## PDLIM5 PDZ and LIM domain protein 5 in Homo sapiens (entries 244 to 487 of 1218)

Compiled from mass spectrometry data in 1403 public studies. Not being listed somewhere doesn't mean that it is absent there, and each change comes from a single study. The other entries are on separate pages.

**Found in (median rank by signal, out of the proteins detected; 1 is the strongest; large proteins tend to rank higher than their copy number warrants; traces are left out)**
* AC16 cells: no. 840 of 6500 (2 studies, 660 to 1000)
* cancer cell lines: no. 870 of 6900 (2 studies, 700 to 1000)
* SK-BR-3 cells: no. 780 of 5600 (3 studies, 370 to 890)
* NCI-H838 cells: no. 590 of 3100 (1 study)
* MDA-MB-468 cells: no. 790 of 5600 (5 studies, 560 to 2100)
* HT-29 cells: no. 920 of 7500 (5 studies, 280 to 2300)
* tear fluid: no. 560 of 2700 (6 studies, 290 to 860)
* carotid artery: no. 510 of 2200 (1 study)
* aortic valve: no. 680 of 3800 (1 study)
* RCC4 cells: no. 870 of 6300 (1 study)
* THP-1 cells (Homo sapiens with Mycobacterium marinum): no. 610 of 3100 (1 study)
* Huh7 cells (Homo sapiens with MERS coronavirus): no. 910 of 6900 (1 study)
* pancreatic cancer cell lines: no. 650 of 3500 (1 study)
* HGEK-16 gingival keratinocytes (Homo sapiens with Aggregatibacter aphrophilus): no. 640 of 3300 (1 study)
* SiHa cells (Homo sapiens with Human papillomavirus type 16): no. 700 of 3900 (1 study)
* tear fluid and conjunctival cells: no. 370 of 1100 (1 study)
* Huh7 cells (Homo sapiens with Severe acute respiratory syndrome coronavirus 2): no. 850 of 5900 (2 studies, 520 to 1200)
* iPSC-derived astrocytes: no. 920 of 6800 (4 studies, 390 to 3100)
* SKOV3-IP1 cells: no. 890 of 6300 (1 study)
* LM3 cells: no. 820 of 5300 (1 study)
* occipital artery: no. 730 of 4200 (1 study)
* iPSC-derived midbrain progenitor cells: no. 920 of 6700 (1 study)
* glioblastoma tumor: no. 630 of 3100 (1 study)
* nasal epithelium ALI culture: no. 740 of 4300 (1 study)
* HMEC-1 cells: no. 660 of 3300 (1 study)
* dental pulp: no. 340 of 870 (1 study)
* iPSC-derived neuronal cells: no. 1000 of 7600 (1 study)
* SK-N-SH cells (Homo sapiens with Severe acute respiratory syndrome coronavirus 2): no. 780 of 4600 (1 study)
* MRC-5 cells: no. 680 of 3500 (3 studies, 480 to 840)
* vagina (microbial community with Homo sapiens): no. 260 of 520 (1 study)
* cartilage: no. 290 of 620 (1 study)
* pancreas: no. 690 of 3600 (6 studies, 480 to 850)
* HGEK-16 gingival keratinocytes (Homo sapiens with Aggregatibacter aphrophilus with Aggregatibacter actinomycetemcomitans): no. 660 of 3300 (1 study)
* Huh7 cells (Homo sapiens with Poliovirus): no. 490 of 1800 (1 study)
* liver metastasis: no. 970 of 7000 (1 study)
* podocytes: no. 600 of 2700 (2 studies, 580 to 620)
* BE(2)-C cells: no. 860 of 5400 (2 studies, 780 to 940)
* fibroblastic foci: no. 520 of 2000 (2 studies, 450 to 590)
* urinary bladder: no. 790 of 4600 (1 study)
* foreskin fibroblasts: no. 640 of 3000 (3 studies, 230 to 1200)
* embryoid bodies: no. 1000 of 7200 (1 study)
* NCH82 cells: no. 600 of 2600 (1 study)
* NCI-H292 cells: no. 910 of 6000 (1 study)
* uterine fluid: no. 580 of 2400 (1 study)
* pancreatic ductal adenocarcinoma xenograft (Homo sapiens with Mus musculus): no. 630 of 2800 (1 study)
* HGEK-16 gingival keratinocytes: no. 660 of 3100 (1 study)
* NUGC cells: no. 560 of 2200 (1 study)
* ovarian clear cell carcinoma cells: no. 940 of 6100 (1 study)
* D283 Med cells: no. 1200 of 9600 (1 study)
* GP2d cells: no. 940 of 6200 (1 study)
* MCF7 and T47D cells: no. 1000 of 7400 (1 study)
* KURAMOCHI cells: no. 860 of 5100 (1 study)
* exocrine pancreas: no. 920 of 5800 (2 studies, 850 to 1000)
* DU145 cells: no. 960 of 6200 (2 studies, 690 to 1200)
* SET-2 cells: no. 940 of 5900 (1 study)
* liver: no. 840 of 4700 (20 studies, middle half 680 to 910)
* PC-3 and PC-3M cells: no. 630 of 2600 (1 study)
* lung tumor: no. 850 of 4700 (5 studies, 590 to 1300)
* SUM159PT cells: no. 920 of 5600 (6 studies, 450 to 2400)
* cortical organoids: no. 860 of 4800 (3 studies, 760 to 1900)
* HCCLM3 cells: no. 950 of 5800 (1 study)
* hTERT-BJ-5ta fibroblasts: no. 600 of 2300 (1 study)
* skeletal muscle myotubes: no. 730 of 3400 (2 studies, 290 to 1200)
* lung: no. 710 of 3200 (10 studies, middle half 630 to 950)
* esophagus: no. 660 of 2800 (6 studies, 300 to 860)
* astrocytes (Homo sapiens with Human immunodeficiency virus 1 with Severe acute respiratory syndrome coronavirus 2): no. 930 of 5600 (1 study)
* Huh-7 Lunet cells: no. 650 of 2700 (1 study)
* prostate cancer cells: no. 960 of 5800 (2 studies, 250 to 1700)
* naive pluripotent stem cells: no. 820 of 4300 (1 study)
* Huh7 cells (Homo sapiens with Zika virus): no. 540 of 1800 (1 study)
* melanoma: no. 1100 of 7300 (3 studies, 1100 to 1600)
* colon mucosa: no. 770 of 3700 (4 studies, 650 to 1200)
* umbilical artery: no. 280 of 500 (1 study)
* BxPC-3 cells: no. 730 of 3300 (3 studies, 730 to 890)
* SCC61 cells: no. 730 of 3300 (1 study)
* SW480 and SW620 cells: no. 770 of 3700 (1 study)
* endometrial stromal cells: no. 450 of 1300 (1 study)
* gastric cancer cell lines: no. 1100 of 7500 (1 study)
* adipose-derived stem cells: no. 710 of 3100 (1 study)
* NCI-H23 cells: no. 940 of 5400 (2 studies, 510 to 1400)
* Capan-2 cells: no. 630 of 2400 (3 studies, 390 to 650)
* visceral adipose tissue: no. 610 of 2300 (3 studies, 520 to 1500)
* jejunal mucosa: no. 1000 of 6400 (1 study)
* A431/CCKBR cells: no. 770 of 3500 (1 study)
* 293T cells (Homo sapiens with Severe acute respiratory syndrome coronavirus 2): no. 1100 of 7600 (1 study)
* 143B cells: no. 870 of 4500 (1 study)
* adipocytes: no. 800 of 3700 (2 studies, 530 to 1100)
* kidney: no. 720 of 3100 (8 studies, middle half 560 to 820)
* hepatocytes: no. 780 of 3500 (7 studies, 440 to 940)
* glioblastoma cells: no. 790 of 3600 (7 studies, 220 to 1500)
* A549 cells (Homo sapiens with Severe acute respiratory syndrome coronavirus 2): no. 840 of 4100 (4 studies, 380 to 1200)
* SW620 cells: no. 930 of 5000 (6 studies, 640 to 2100)
* pancreatic cancer cells: no. 1000 of 6300 (1 study)
* exocrine pancreas parenchyma: no. 650 of 2500 (1 study)
* HCT116 cells: no. 940 of 5100 (34 studies, middle half 530 to 1300)
* breast: no. 680 of 2600 (5 studies, 640 to 860)
* HGEK-16 gingival keratinocytes (Homo sapiens with Aggregatibacter actinomycetemcomitans): no. 760 of 3300 (1 study)
* intracranial artery: no. 270 of 420 (1 study)
* EA.hy926 cells: no. 1200 of 7900 (2 studies, 940 to 1400)
* H1975 cells: no. 740 of 3000 (1 study)
* OE19 cells: no. 770 of 3200 (1 study)
* ReN-derived astrocytes: no. 650 of 2300 (1 study)
* temporal artery: no. 880 of 4200 (1 study)
* WM239A cells: no. 1100 of 7200 (1 study)
* SCaBER cells: no. 990 of 5400 (1 study)
* MEL202 R625G-DEG cells: no. 1200 of 7900 (1 study)
* induced hepatocytes: no. 1000 of 5900 (1 study)
* esophageal epithelium: no. 680 of 2500 (1 study)
* 3D bone model: no. 790 of 3300 (1 study)
* HFFF-TERT fibroblasts (Homo sapiens with Human betaherpesvirus 5): no. 1100 of 7000 (2 studies, 840 to 1400)
* pericytes: no. 1100 of 6500 (1 study)
* melanoma tumor: no. 710 of 2700 (1 study)
* QBI-293 cells: no. 1100 of 7000 (1 study)
* colorectal tumor: no. 880 of 4000 (5 studies, 590 to 1500)
* pericytes (Homo sapiens with Severe acute respiratory syndrome coronavirus 2): no. 1100 of 6500 (1 study)
* HEL cells: no. 1000 of 5500 (1 study)
* nasal mucosa: no. 880 of 4000 (1 study)
* giant cell tumor of bone cells: no. 1200 of 7000 (1 study)
* amnion: no. 650 of 2100 (1 study)
* A549-ACE2 cells (Homo sapiens with Severe acute respiratory syndrome coronavirus 2): no. 1100 of 5700 (3 studies, 710 to 1200)
* microglia: no. 1200 of 7200 (1 study)
* bronchoalveolar lavage fluid: no. 810 of 3300 (2 studies, 530 to 1100)
* Huh7 xenograft tumor (Homo sapiens with Mus musculus): no. 940 of 4400 (1 study)
* WPMY-1 cells: no. 790 of 3100 (1 study)
* H292 cells: no. 580 of 1700 (1 study)
* SK-MEL-2 cells: no. 1200 of 6600 (1 study)
* H441 cells: no. 1200 of 7600 (3 studies, 610 to 1800)
* IMR-90 cells: no. 1200 of 7500 (1 study)
* Patu-T cells: no. 750 of 2800 (1 study)
* dermal fibroblasts: no. 1000 of 5300 (10 studies, middle half 920 to 1200)
* paraganglioma: no. 850 of 3500 (1 study)
* HMC3 cells: no. 1300 of 8100 (2 studies, 1200 to 1400)
* K562 cells: no. 1100 of 5900 (23 studies, middle half 860 to 1400)
* neural progenitor cells: no. 1100 of 5700 (5 studies, 390 to 1500)
* A549 cells (Homo sapiens with Human adenovirus C serotype 5): no. 1100 of 5600 (1 study)
* HCA2 fibroblasts: no. 650 of 2000 (1 study)
* ileum: no. 880 of 3500 (1 study)
* PANC-1 and stellate cell co-culture: no. 690 of 2200 (1 study)
* colon organoids: no. 860 of 3300 (3 studies, 830 to 1300)
* adrenal gland: no. 1200 of 6300 (3 studies, 940 to 1400)
* OE33 cells: no. 1000 of 4600 (2 studies)
* metastatic tumor: no. 680 of 2100 (1 study)
* urothelial tumor cells: no. 910 of 3700 (1 study)
* DKFZ-BT66 cells: no. 1100 of 5700 (1 study)
* fibroblasts (Homo sapiens with human cytomegalovirus): no. 1200 of 6600 (1 study)
* HAP1 cells: no. 1300 of 7000 (12 studies, middle half 1100 to 1500)
* T-REx-293 cells: no. 1300 of 7100 (2 studies, 840 to 1700)
* cytotrophoblast progenitor cells: no. 810 of 2900 (1 study)
* skin fibroblasts: no. 970 of 4100 (9 studies, middle half 360 to 1200)
* H460 cells: no. 1000 of 4800 (2 studies, 230 to 1900)
* PC-3 cells: no. 1200 of 5800 (10 studies, middle half 790 to 1300)
* colon cancer cells: no. 1200 of 6100 (1 study)
* pericytes (Homo sapiens with Human immunodeficiency virus 1 with Severe acute respiratory syndrome coronavirus 2): no. 1200 of 6500 (1 study)
* hCMEC/D3 cells: no. 1100 of 5500 (2 studies, 870 to 1400)
* Ewing sarcoma cells: no. 1300 of 7300 (1 study)
* RD cells: no. 1300 of 7700 (2 studies, 1300 to 1400)
* HepaRG cells: no. 720 of 2200 (3 studies, 610 to 750)
* JJN-3 cells: no. 1400 of 8400 (1 study)
* Calu-3 cells (Homo sapiens with Severe acute respiratory syndrome coronavirus 2): no. 1300 of 7400 (4 studies, 1100 to 1600)
* OVCAR-3 cells: no. 1300 of 7300 (3 studies, 750 to 3300)
* HEK293T cells (Homo sapiens with Severe acute respiratory syndrome coronavirus 2): no. 1100 of 5200 (1 study)
* olfactory mucosa: no. 900 of 3300 (1 study)
* kidney cortex: no. 1100 of 4600 (2 studies, 510 to 1600)
* HaCaT cells: no. 1100 of 4900 (6 studies, 890 to 1600)
* BEAS-2B cells: no. 1100 of 5100 (2 studies, 700 to 1500)
* ERα-CALUX cells: no. 1100 of 4700 (1 study)
* peripheral blood mononuclear cells: no. 1200 of 6100 (4 studies, 840 to 3000)
* HEL92.1.7 cells: no. 1200 of 5800 (1 study)
* hepatocyte spheroids: no. 890 of 3200 (3 studies, 690 to 940)
* Caki-2 cells: no. 720 of 2100 (2 studies, 570 to 880)
* HK-2 cells (Homo sapiens with Severe acute respiratory syndrome coronavirus 2): no. 1000 of 4300 (1 study)
* thrombus: no. 770 of 2300 (1 study)
* MIA PaCa-2 cells: no. 1200 of 5200 (11 studies, middle half 1000 to 1600)
* thyroid gland: no. 1000 of 4100 (2 studies, 850 to 1200)
* choroid plexus organoids: no. 1300 of 6300 (1 study)
* trigeminal ganglion: no. 780 of 2300 (1 study)
* dermal microvascular endothelial cells: no. 1300 of 6700 (2 studies, 670 to 2000)
* HCT-15 cells: no. 1200 of 5900 (2 studies, 670 to 1800)
* sperm: no. 1100 of 4500 (6 studies, 470 to 2300)
* colon: no. 1100 of 4400 (7 studies, 710 to 2700)
* urothelial tumoroids: no. 1000 of 3800 (1 study)
* NBL-S cells: no. 1000 of 3900 (1 study)
* 786-O cells: no. 670 of 1600 (3 studies, 180 to 1100)
* saliva: no. 570 of 1200 (1 study)
* trophectoderm-like cells: no. 1500 of 8600 (1 study)
* kidney organoids: no. 1000 of 3800 (2 studies, 840 to 1200)
* colorectal cancer organoids: no. 1300 of 6200 (3 studies, 870 to 2100)
* alveolar type 2 epithelial cells: no. 850 of 2600 (1 study)
* kidney tubules: no. 1200 of 5000 (1 study)
* skin organoid epidermis: no. 1400 of 7100 (1 study)
* mural thrombus: no. 700 of 1700 (1 study)
* OVCAR-8 cells: no. 1300 of 6000 (3 studies, 840 to 1500)
* LNCaP AI cells: no. 1400 of 6700 (1 study)
* colon goblet cells: no. 1400 of 6800 (1 study)
* LNCaP cells: no. 1200 of 5000 (8 studies, middle half 1000 to 1500)
* A549-ACE2 cells: no. 1300 of 5700 (3 studies, 670 to 1300)
* sural nerve: no. 520 of 920 (1 study)
* Calu-3 cells: no. 1500 of 7400 (2 studies, 1400 to 1500)
* SU.86.86 cells: no. 1500 of 7900 (1 study)
* SQ20B cells: no. 980 of 3200 (1 study)
* Panc 10.05 cells: no. 1300 of 5500 (1 study)
* epidermis of skin equivalent: no. 1000 of 3700 (1 study)
* DAOY cells: no. 1300 of 5900 (2 studies, 1200 to 1500)
* THP-1 macrophages: no. 1100 of 4000 (10 studies, middle half 990 to 1400)
* SK-N-BE(2) cells: no. 1400 of 6600 (2 studies, 960 to 1900)
* brown adipocytes: no. 970 of 3100 (1 study)
* Caki-1 cells: no. 930 of 2800 (2 studies, 850 to 1000)
* skin: no. 1000 of 3400 (11 studies, middle half 960 to 1300)
* leukocytes: no. 530 of 880 (1 study)
* pancreatic islets: no. 1200 of 4700 (3 studies, 300 to 1700)
* mature monocyte-derived dendritic cells (Homo sapiens with human herpesvirus 2): no. 1100 of 3800 (1 study)
* Expi293F cells: no. 1000 of 3400 (1 study)
* NCM460 cells: no. 660 of 1300 (1 study)
* IGROV1 cells: no. 1300 of 5200 (1 study)
* breast tumor: no. 1100 of 3700 (8 studies, middle half 800 to 1400)
* enteroids: no. 1400 of 6300 (1 study)
* T24 cells: no. 1200 of 4400 (4 studies, 680 to 2200)
* ChiPS4 cells: no. 1100 of 3900 (1 study)
* MCF10A cells: no. 1000 of 3400 (11 studies, middle half 860 to 1100)
* HaCaT cells (Homo sapiens with Human alphaherpesvirus 1): no. 1400 of 5800 (1 study)
* KM12C cells: no. 1500 of 6800 (1 study)
* pancreatic stellate cells: no. 920 of 2600 (2 studies, 210 to 1600)
* iPSC-derived macrophages: no. 1200 of 4500 (4 studies, 830 to 2200)
* OV81.2 cells: no. 1500 of 7200 (1 study)
* iPSC-derived microglia: no. 1300 of 4800 (4 studies, 500 to 1400)
* A1847 cells: no. 1200 of 4400 (1 study)
* oral squamous cell carcinoma tissue: no. 750 of 1700 (1 study)
* nasal secretions: no. 680 of 1400 (1 study)
* testis: no. 1400 of 5700 (1 study)
* small intestine epithelium: no. 550 of 890 (1 study)
* SK-N-SH cells (Homo sapiens with West Nile virus): no. 1000 of 3200 (1 study)
* embryonic stem cells: no. 1600 of 7200 (5 studies, 1200 to 2200)
* MKN cells: no. 870 of 2200 (1 study)
* UT-7 cells: no. 1400 of 5900 (1 study)
* meninges: no. 970 of 2800 (2 studies, 800 to 1100)
* monocyte-derived mature dendritic cells (Homo sapiens with Human alphaherpesvirus 2): no. 1200 of 3900 (1 study)
* SW480 cells: no. 1500 of 6500 (9 studies, middle half 720 to 2100)
* SK-N-SH cells (Homo sapiens with Japanese encephalitis virus): no. 1000 of 3200 (1 study)
* SK-OV-3 cells: no. 1200 of 3900 (5 studies, 240 to 1800)
* Merkel cell carcinoma xenograft tumor (Homo sapiens with Mus musculus): no. 1900 of 11000 (1 study)
* GAMG cells: no. 1600 of 7000 (2 studies, 1300 to 1800)
* blood serum: no. 680 of 1300 (1 study)
* sputum: no. 880 of 2200 (2 studies, 680 to 1100)
* H1792 cells: no. 1000 of 2900 (1 study)